== POLG alternative reading frame (POLGARF), Homo sapiens ==

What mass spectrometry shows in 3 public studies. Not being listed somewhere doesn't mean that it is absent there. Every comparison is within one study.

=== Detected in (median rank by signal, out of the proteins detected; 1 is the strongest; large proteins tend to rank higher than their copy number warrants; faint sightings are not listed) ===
- Mast97 cells | rank 4100 of 8700 (1 study)
- KCNR cells | rank 4300 of 8700 (1 study)
- MAST109 cells | rank 4400 of 8700 (1 study)
- SH-SY5Y cells | rank 4500 of 8700 (1 study)
- LP-1 cells | rank 5300 of 8100 (1 study)

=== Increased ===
- human HEK293T cells | MG132 vs DMSO in complete medium | 3.4x (n=4)
- human HEK293T cells | MLN4924 vs DMSO in complete medium | 4.1x (n=4)
- human HEK293T cells | MG132 vs DMSO in cysteine-free medium | 1.6x (n=4)
- human HEK293T cells | MLN4924 vs DMSO in cysteine-free medium | 3x (n=4)